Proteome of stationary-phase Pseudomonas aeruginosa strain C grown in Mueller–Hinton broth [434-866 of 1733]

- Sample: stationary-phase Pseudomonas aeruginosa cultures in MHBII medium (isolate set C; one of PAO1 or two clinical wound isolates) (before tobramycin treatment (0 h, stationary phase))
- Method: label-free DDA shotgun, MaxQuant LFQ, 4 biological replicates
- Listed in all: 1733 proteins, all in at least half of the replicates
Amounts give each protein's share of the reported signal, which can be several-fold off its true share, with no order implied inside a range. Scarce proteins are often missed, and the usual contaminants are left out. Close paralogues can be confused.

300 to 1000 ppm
- argB (Acetylglutamate kinase)
- atpH (ATP synthase subunit delta)
- ccoP1 (Cbb3-type cytochrome c oxidase subunit)
- cysI (Sulfite reductase)
- erdR (Response regulator ErdR)
- fabV (Enoyl-[acyl-carrier-protein] reductase [NADH])
- fabY (Beta-ketoacyl-[acyl-carrier-protein] synthase FabY)
- fpr (Ferredoxin--NADP reductase)
- ftsZ (Cell division protein FtsZ)
- gatB (Aspartyl/glutamyl-tRNA(Asn/Gln) amidotransferase subunit B)
- hisS (Histidine--tRNA ligase)
- ilvI (Acetolactate synthase)
- oxyR (OxyR)
- PA0587 (UPF0229 protein PA0587)
- PA1464 (Probable purine-binding chemotaxis protein)
- PA2323 (Probable glyceraldehyde-3-phosphate dehydrogenase)
- PA2953 (Electron transfer flavoprotein-ubiquinone oxidoreductase)
- PA3768 (Probable metallo-oxidoreductase)
- PA3801 (Ancillary SecYEG translocon subunit)
- PA4290 (Probable chemotaxis transducer)
- PA4328 (UspA domain-containing protein)
- PA4395 (Cyclic di-GMP-binding protein PA4395)
- PA4907 (Probable short-chain dehydrogenase)
- PA5245 (Glyoxalase)
- PA5475 (Acetyltransferase PA5475)
- pctB (Methyl-accepting chemotaxis protein PctB)
- ppc (Phosphoenolpyruvate carboxylase)
- ptsP (Phosphoenolpyruvate-protein phosphotransferase PtsP)
- qor (Quinone oxidoreductase)
- rhlE (ATP-dependent RNA helicase RhlE)
- tlpQ (Methyl-accepting chemotaxis protein TlpQ)
- tolB (Tol-Pal system protein TolB)
- ubiB (Probable protein kinase UbiB)
- wspA (Probable chemotaxis transducer)

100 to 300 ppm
- A0A0F7L0C1 (TrfB transcriptional repressor protein domain-containing protein)
- ackA (Acetate kinase)
- acsA2 (Acetyl-coenzyme A synthetase 2)
- adhC (S-(hydroxymethyl)glutathione dehydrogenase)
- adk (Adenylate kinase)
- aer (Methyl-accepting chemotaxis protein Aer)
- aguA (Agmatine deiminase)
- amgR (DNA-binding dual transcriptional regulator OmpR)
- amn (AMP nucleosidase)
- anr (Transcriptional activator protein anr)
- apeB (Probable M18 family aminopeptidase 2)
- argJ (Arginine biosynthesis bifunctional protein ArgJ)
- aroC (Chorismate synthase)
- aroQ1 (3-dehydroquinate dehydratase 1)
- asd (Aspartate-semialdehyde dehydrogenase)
- astB (N-succinylarginine dihydrolase)
- bamE (Outer membrane protein assembly factor BamE)
- bcp (Bacterioferritin comigratory protein)
- cafA (Cytoplasmic axial filament protein)
- cbrB (Two-component response regulator CbrB)
- cc4 (Cytochrome c4)
- ccoO1 (Cytochrome c oxidase, cbb3-type, CcoO subunit)
- ccoO2 (Cytochrome c oxidase, cbb3-type, CcoO subunit)
- ccoP2 (Cbb3-type cytochrome c oxidase subunit)
- cheB1 (Protein-glutamate methylesterase/protein-glutamine glutaminase 1)
- cheZ (Protein phosphatase CheZ)
- coaC (Coenzyme A biosynthesis bifunctional protein CoaBC)
- coaD (Phosphopantetheine adenylyltransferase)
- coq7 (3-demethoxyubiquinol 3-hydroxylase)
- cpo (Chloroperoxidase)
- cpoB (Cell division coordinator CpoB)
- crc (Catabolite repression control protein)
- cspA (Major cold shock protein CspA)
- cspD (Cold-shock protein CspD)
- ctpM (Methyl-accepting chemotaxis protein CtpM)
- cycB (Cytochrome c5)
- cysE (O-acetylserine synthase)
- cysS (Cysteine--tRNA ligase)
- dapA (4-hydroxy-tetrahydrodipicolinate synthase)
- dauA (FAD-dependent catabolic D-arginine dehydrogenase DauA)
- der (GTPase Der)
- dhcA (DhcA, dehydrocarnitine CoA transferase, subunit A)
- dhcB (DhcB, dehydrocarnitine CoA transferase, subunit B)
- dksA (RNA polymerase-binding transcription factor DksA)
- fabA (3-hydroxydecanoyl-[acyl-carrier-protein] dehydratase)
- fabF1 (3-oxoacyl-[acyl-carrier-protein] synthase 2)
- fbp (Fructose-1,6-bisphosphatase class 1)
- fecA (Fe(III) dicitrate transport protein FecA)
- fimX (FimX)
- fleN (Antiactivator FleN)
- folE1 (GTP cyclohydrolase 1 1)
- folX (Dihydroneopterin triphosphate 2'-epimerase)
- frr (Ribosome-recycling factor)
- ftsE (Cell division ATP-binding protein FtsE)
- gatC (Glutamyl-tRNA(Gln) amidotransferase subunit C)
- gcd (Glucose dehydrogenase)
- gcvH1 (Glycine cleavage system H protein 1)
- gcvH2 (Glycine cleavage system H protein 2)
- gcvP1 (Glycine dehydrogenase (decarboxylating) 1)
- gcvP2 (Glycine dehydrogenase (decarboxylating) 2)
- glmM (Phosphoglucosamine mutase)
- glmS (Glutamine--fructose-6-phosphate aminotransferase [isomerizing])
- glmU (Bifunctional protein GlmU)
- glnS (Glutamine--tRNA ligase)
- glyA2 (Serine hydroxymethyltransferase 2)
- gmhA (Phosphoheptose isomerase)
- hisB (Imidazoleglycerol-phosphate dehydratase)
- hisD (Histidinol dehydrogenase)
- hisZ (ATP phosphoribosyltransferase regulatory subunit)
- hldE (Bifunctional protein HldE)
- hutC (Histidine utilization repressor)
- ibpA (Heat-shock protein IbpA)
- ihfB (Integration host factor subunit beta)
- ilvA1 (L-threonine dehydratase)
- ilvD (Dihydroxy-acid dehydratase)
- ilvH (Acetolactate synthase isozyme III small subunit)
- ispB (Octaprenyl-diphosphate synthase)
- kdsA (2-dehydro-3-deoxyphosphooctonate aldolase)
- kdsD (Arabinose 5-phosphate isomerase KdsD)
- ldcA (Lysine decarboxylase LdcA)
- lepA (Elongation factor 4)
- leuB (3-isopropylmalate dehydrogenase)
- liuC (Putative 3-methylglutaconyl-CoA hydratase)
- lptH (Lipopolysaccharide export system protein LptH)
- ltaE (Low specificity L-threonine aldolase)
- lysA (Diaminopimelate decarboxylase)
- maiA (Maleylacetoacetate isomerase)
- map (Methionine aminopeptidase)
- mcpB (Methyl-accepting chemotaxis protein McpB)
- mfd (Transcription-repair-coupling factor)
- minE (Cell division topological specificity factor)
- msuD (Methanesulfonate monooxygenase)
- mupP (N-acetylmuramic acid 6-phosphate phosphatase)
- murC (UDP-N-acetylmuramate--L-alanine ligase)
- murG (UDP-N-acetylglucosamine--N-acetylmuramyl-(pentapeptide) pyrophosphoryl-undecaprenol N-acetylglucosamine transferase)
- nadE (NH(3)-dependent NAD(+) synthetase)
- nqrA (Na(+)-translocating NADH-quinone reductase subunit A)
- nrdJb (ribonucleoside-diphosphate reductase)
- nuoB (NADH-quinone oxidoreductase subunit B)
- nusG (Transcription termination/antitermination protein NusG)
- obg (GTPase Obg)
- PA0122 (Hemolysin)
- PA0250 (CBS domain-containing protein)
- PA0329 (UPF0339 protein PA0329)
- PA0372 (Probable zinc protease)
- PA0423 (UPF0312 protein PA0423)
- PA0449 (HotDog ACOT-type domain-containing protein)
- PA0469 (PPM-type phosphatase domain-containing protein)
- PA0506 (Probable acyl-CoA dehydrogenase)
- PA0565 (Alkyl hydroperoxide reductase AhpD)
- PA0586 (SpoVR family protein)
- PA0747 (Probable aldehyde dehydrogenase)
- PA0946 (DUF2066 domain-containing protein)
- PA0953 (Probable thioredoxin)
- PA0961 (Probable cold-shock protein)
- PA1061 (L-cysteine desulfhydrase Cds1)
- PA1293 (Strictosidine synthase conserved region domain-containing protein)
- PA1344 (Probable short-chain dehydrogenase)
- PA1520 (Probable transcriptional regulator)
- PA1550 (FixH family protein)
- PA1623 (Glutathione S-transferase)
- PA1677 (Isochorismatase-like domain-containing protein)
- PA1742 (Probable amidotransferase)
- PA1746 (Macro domain-containing protein)
- PA1767 (Inactive transglutaminase fused to 7 transmembrane helices)
- PA1769 (Putative phosphoenolpyruvate synthase regulatory protein)
- PA1828 (Probable short-chain dehydrogenase)
- PA1832 (Probable protease)
- PA1913 (Uncharacterized protein)
- PA2033 (FAD-binding FR-type domain-containing protein)
- PA2034 (Methyltransferase domain-containing protein)
- PA2086 (Probable epoxide hydrolase)
- PA2116 (Putative hydro-lyase PA2116)
- PA2197 (Enoyl reductase (ER) domain-containing protein)
- PA2330 (Acyl-CoA dehydrogenase/oxidase N-terminal domain-containing protein)
- PA2331 (Alkyl hydroperoxide reductase AhpD)
- PA2348 (Luciferase-like domain-containing protein)
- PA2504 (Immunity protein Imm33 domain-containing protein)
- PA2542 (Translocation and assembly module TamB C-terminal domain-containing protein)
- PA2551 (Probable transcriptional regulator)
- PA2554 (Probable short-chain dehydrogenase)
- PA2566 (FAD/NAD(P)-binding domain-containing protein)
- PA2707 (AAA+ ATPase domain-containing protein)
- PA2823 (Uncharacterized protein)
- PA2900 (Probable outer membrane protein)
- PA2973 (Probable peptidase)
- PA2980 (UPF0434 protein PA2980)
- PA3004 (S-methyl-5'-thioinosine phosphorylase)
- PA3017 (Universal stress protein)
- PA3173 (Probable short-chain dehydrogenase)
- PA3213 (Mce/MlaD domain-containing protein)
- PA3214 (ABC-type transport auxiliary lipoprotein component domain-containing protein)
- PA3225 (Probable transcriptional regulator)
- PA3256 (Probable oxidoreductase)
- PA3286 (Beta-ketodecanoyl-[acyl-carrier-protein] synthase)
- PA3295 (Probable HIT family protein)
- PA3329 (Phthiocerol/phthiodiolone dimycocerosyl transferase)
- PA3330 (Probable short chain dehydrogenase)
- PA3332 (Uncharacterized PhzA/B-like protein PA3332)
- PA3356 (GS catalytic domain-containing protein)
- PA3413 (YebG family protein)
- PA3415 (Dihydrolipoamide acetyltransferase component of pyruvate dehydrogenase complex)
- PA3440 (SMc04008-like domain-containing protein)
- PA3455 (Polyphosphate:AMP phosphotransferase)
- PA3533 (Glutaredoxin)
- PA3568 (Uncharacterized protein PA3568)
- PA3614 (MBL fold metallo-hydrolase)
- PA3615 (AMP nucleosidase)
- PA3674 (Lipoprotein)
- PA3690 (Probable metal-transporting P-type ATPase)
- PA3691 (DUF4398 domain-containing protein)
- PA3696 (TIGR00266 family protein)
- PA3712 (Tellurite resistance TerB family protein)
- PA3804 (HTH cro/C1-type domain-containing protein)
- PA3923 (DUF1302 domain-containing protein)
- PA3924 (Probable medium-chain acyl-CoA ligase)
- PA3932 (Probable transcriptional regulator)
- PA3965 (Probable transcriptional regulator)
- PA4026 (Probable acetyltransferase)
- PA4180 (Probable acetolactate synthase large subunit)
- PA4198 (Probable AMP-binding enzyme)
- PA4292 (Phosphate transporter)
- PA4308 (AAA+ ATPase domain-containing protein)
- PA4322 (AAA+ ATPase domain-containing protein)
- PA4336 (DJ-1/PfpI domain-containing protein)
- PA4362 (Saccharopine dehydrogenase NADP binding domain-containing protein)
- PA4454 (Mce/MlaD domain-containing protein)
- PA4461 (Probable ATP-binding component of ABC transporter)
- PA4463 (Ribosome hibernation promoting factor)
- PA4465 (Nucleotide-binding protein PA4465)
- PA4469 (Tetratricopeptide repeat protein)
- PA4491 (DUF2138 domain-containing protein)
- PA4576 (Endopeptidase La)
- PA4604 (CobW C-terminal domain-containing protein)
- PA4606 (CstA N-terminal domain-containing protein)
- PA4632 (Peptidase M48 domain-containing protein)
- PA4667 (TPR repeat-containing protein PA4667)
- PA4675 (Probable TonB-dependent receptor)
- PA4676 (Carbonic anhydrase)
- PA4689 (Mce/MlaD domain-containing protein)
- PA4715 (Probable aminotransferase)
- PA4735 (DUF748 domain-containing protein)
- PA4786 (Probable short-chain dehydrogenase)
- PA5027 (UspA domain-containing protein)
- PA5028 (AAA domain-containing protein)
- PA5037 (SPOR domain-containing protein)
- PA5064 (Ubiquinone biosynthesis accessory factor UbiJ)
- PA5076 (Probable binding protein component of ABC transporter)
- PA5080 (Proline iminopeptidase)
- PA5221 (Probable FAD-dependent monooxygenase)
- PA5289 (Ubiquinone biosynthesis accessory factor UbiK)
- PA5335 (YicC family protein)
- PA5521 (Probable short-chain dehydrogenase)
- parC (DNA topoisomerase 4 subunit A)
- pchD (Pyochelin synthase PchD)
- pcnB (Poly(A) polymerase I)
- pdhA (Pyruvate dehydrogenase E1 component subunit alpha)
- pdxJ (Pyridoxine 5'-phosphate synthase)
- pgk (Phosphoglycerate kinase)
- pheA (Bifunctional chorismate mutase/prephenate dehydratase)
- pheC (Cyclohexadienyl dehydratase)
- phoP (Two-component response regulator PhoP)
- pigA (Heme oxygenase PigA)
- pilH (Protein PilH)
- pilM (Type IV pilus inner membrane component PilM)
- pilN (Type IV pilus inner membrane component PilN)
- pilO (Type IV pilus inner membrane component PilO)
- pilP (Type IV pilus inner membrane component PilP)
- pilT (Type IV pilus retractation ATPase PilT)
- piuC (PKHD-type hydroxylase PiuC)
- pmbA (PmbA protein)
- polA (DNA polymerase I)
- poxB (Pyruvate dehydrogenase (Cytochrome))
- ppk2 (GDP-polyphosphate phosphotransferase)
- proA (Gamma-glutamyl phosphate reductase)
- proB (Glutamate 5-kinase)
- psd (Phosphatidylserine decarboxylase proenzyme)
- pslD (PslD)
- pta (Phosphate acetyltransferase)
- purE (N5-carboxyaminoimidazole ribonucleotide mutase)
- purH (Bifunctional purine biosynthesis protein PurH)
- purM (Phosphoribosylformylglycinamidine cyclo-ligase)
- purU1 (Formyltetrahydrofolate deformylase)
- pyrB (Aspartate carbamoyltransferase catalytic subunit)
- pyrC (Dihydroorotase)
- pyrC' (Dihydroorotase-like protein)
- pyrD (Dihydroorotate dehydrogenase (quinone))
- pyrH (Uridylate kinase)
- rapA (RNA polymerase-associated protein RapA)
- rdgC (Recombination-associated protein RdgC)
- recA (Protein RecA)
- relA (GTP pyrophosphokinase)
- rhlB (ATP-dependent RNA helicase RhlB)
- rlmM (Ribosomal RNA large subunit methyltransferase M)
- rluB (Ribosomal large subunit pseudouridine synthase B)
- roxR (RoxR)
- rpe (Ribulose-phosphate 3-epimerase)
- rpmA (Large ribosomal subunit protein bL27)
- rpmD (Large ribosomal subunit protein uL30)
- rpoS (RNA polymerase sigma factor RpoS)
- rpoZ (DNA-directed RNA polymerase subunit omega)
- rpsT (Small ribosomal subunit protein bS20)
- secY (Protein translocase subunit SecY)
- selD (Selenide, water dikinase)
- serC (Phosphoserine aminotransferase)
- smpB (SsrA-binding protein)
- sodB (Superoxide dismutase [Fe])
- speA (Biosynthetic arginine decarboxylase)
- speC (Ornithine decarboxylase)
- spoOJ (Chromosome partitioning protein Spo0J)
- spoT (Guanosine-3,5-bis(Diphosphate) 3-pyrophosphohydrolase)
- spuB (Probable glutamine synthetase)
- spuF (Spermidine/putrescine import ATP-binding protein PotA)
- surA (Chaperone SurA)
- tatA (Sec-independent protein translocase protein TatA)
- thiG (Thiazole synthase)
- tolR (Tol-Pal system protein TolR)
- trpB (Tryptophan synthase beta chain)
- trpE (Anthranilate synthase component 1)
- trpS (Tryptophan--tRNA ligase)
- trxB1 (Thioredoxin reductase)
- tssC1 (Type VI secretion system sheath protein TssC1)
- tyrS2 (Tyrosine--tRNA ligase 2)
- upp (Uracil phosphoribosyltransferase)
- uvrA (UvrABC system protein A)
- uvrB (UvrABC system protein B)
- vagD (Ribonuclease VapC)
- xcpQ (Secretin XcpQ)
- xcpT (Type II secretion system core protein G)
- xthA (Exodeoxyribonuclease III)
- yidC (Membrane protein insertase YidC)

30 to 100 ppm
- algW (AlgW protein)
- argA (Amino-acid acetyltransferase)
- aroB (3-dehydroquinate synthase)
- braF (High-affinity branched-chain amino acid transport ATP-binding protein BraF)
- cheR1 (Chemotaxis protein methyltransferase 1)
- cmpX (Conserved cytoplasmic membrane protein, CmpX protein)
- cobW (Zinc chaperone CobW)
- cynS (Cyanate hydratase)
- dapF (Diaminopimelate epimerase)
- dxs (1-deoxy-D-xylulose-5-phosphate synthase)
- ffh (Signal recognition particle protein)
- fliM (Flagellar motor switch protein FliM)
- ftsY (Signal recognition particle receptor FtsY)
- gcvT (Aminomethyltransferase)
- glnE (Bifunctional glutamine synthetase adenylyltransferase/adenylyl-removing enzyme)
- gloA1 (Lactoylglutathione lyase)
- gpmI (2,3-bisphosphoglycerate-independent phosphoglycerate mutase)
- hasR (Heme uptake outer membrane receptor HasR)
- hisC1 (Histidinol-phosphate aminotransferase 1)
- hisG (ATP phosphoribosyltransferase)
- hslV (ATP-dependent protease subunit HslV)
- infA (Translation initiation factor IF-1)
- ispG (4-hydroxy-3-methylbut-2-en-1-yl diphosphate synthase (flavodoxin))
- kdpB (Potassium-transporting ATPase ATP-binding subunit)
- lolD (Lipoprotein-releasing system ATP-binding protein LolD)
- mcpA (Methyl-accepting chemotaxis protein McpA)
- mcpK (Methyl-accepting chemotaxis protein McpK)
- metH (Methionine synthase)
- metN2 (Methionine import ATP-binding protein MetN 2)
- minC (Probable septum site-determining protein MinC)
- mpl (UDP-N-acetylmuramate--L-alanyl-gamma-D-glutamyl-meso-2,6-diaminoheptandioate ligase)
- murF (UDP-N-acetylmuramoyl-tripeptide--D-alanyl-D-alanine ligase)
- nadB (L-aspartate oxidase)
- nadC (Nicotinate-nucleotide pyrophosphorylase [carboxylating])
- ndh (NADH dehydrogenase)
- nfuA (Fe/S biogenesis protein NfuA)
- nqrC (Na(+)-translocating NADH-quinone reductase subunit C)
- nrdR (Transcriptional repressor NrdR)
- nuoI (NADH-quinone oxidoreductase subunit I)
- ohr (Organic hydroperoxide resistance protein)
- oprB (Porin B)
- PA0039 (DUF1161 domain-containing protein)
- PA0055 (DUF1993 domain-containing protein)
- PA0127 (Water stress and hypersensitive response domain-containing protein)
- PA0838 (Glutathione peroxidase)
- PA0935 (Nucleoside triphosphate pyrophosphohydrolase)
- PA0950 (Arsenate reductase)
- PA0959 (HIT domain-containing protein)
- PA1064 (Lipoprotein)
- PA1076 (Acetyl-CoA carboxylase alpha subunit)
- PA1204 (NAD(P)H-dependent FMN reductase PA1204)
- PA1494 (Mucoidy inhibitor MuiA)
- PA1608 (Probable chemotaxis transducer)
- PA1821 (Probable enoyl-CoA hydratase/isomerase)
- PA2737 (HTH merR-type domain-containing protein)
- PA2805 (Chromosome partitioning protein ParA)
- PA2883 (DUF2897 family protein)
- PA2901 (DUF4398 domain-containing protein)
- PA2983 (Probable tolQ-type transport protein)
- PA2990 (Probable phosphodiesterase)
- PA3038 (Probable porin)
- PA3042 (Uncharacterized protein)
- PA3208 (Putative NAD(P)H nitroreductase)
- PA3234 (Probable sodium:solute symporter)
- PA3302 (MaoC-like domain-containing protein)
- PA3416 (Probable pyruvate dehydrogenase E1 component, beta chain)
- PA3446 (NADPH-dependent FMN reductase-like domain-containing protein)
- PA3849 (Nucleoid-associated protein PA3849)
- PA4430 (Cytochrome b)
- PA4474 (Metalloprotease TldD)
- PA4636 (Phospholipid/glycerol acyltransferase domain-containing protein)
- PA4642 (Aminopeptidase)
- PA4699 (Uncharacterized protein)
- PA4785 (Probable acyl-CoA thiolase)
- PA4960 (Probable phosphoserine phosphatase)
- PA5004 (Probable glycosyl transferase)
- PA5130 (Rhodanese domain-containing protein)
- PA5208 (TIGR00153 family protein)
- PA5279 (DUF484 family protein)
- PA5303 (RidA family protein)
- PA5414 (Uncharacterized protein)
- PA5438 (Probable transcriptional regulator)
- PA5441 (Outer membrane assembly lipoprotein YfiO)
- PA5528 (Tim44-like domain-containing protein)
- PA5546 (Polyketide synthase-like methyltransferase domain-containing protein)
- parE (DNA topoisomerase 4 subunit B)
- pfpI (Protease PfpI)
- pilB (Type IV pilus assembly ATPase PilB)
- ppiC2 (Peptidylprolyl isomerase)
- ppx (Exopolyphosphatase)
- prfB (Peptide chain release factor 2)
- pyrR (Bifunctional protein PyrR)
- ribC (Riboflavin synthase alpha chain)
- rmlD (dTDP-4-dehydrorhamnose reductase)
- rpmF (Large ribosomal subunit protein bL32)
- rpoN (RNA polymerase sigma-54 factor)
- rsmH (Ribosomal RNA small subunit methyltransferase H)
- secF (Protein translocase subunit SecF)
- selA (L-seryl-tRNA(Sec) selenium transferase)
- senC (SenC)
- sseA (Probable 3-mercaptopyruvate sulfurtransferase)
- suhB (Nus factor SuhB)
- trkA (Potassium uptake protein TrkA)
- typA (Regulatory protein TypA)
- ubiD (3-octaprenyl-4-hydroxybenzoate carboxy-lyase)
- ung (Uracil-DNA glycosylase)
- uvrD (DNA helicase)
- xseB (Exodeoxyribonuclease 7 small subunit)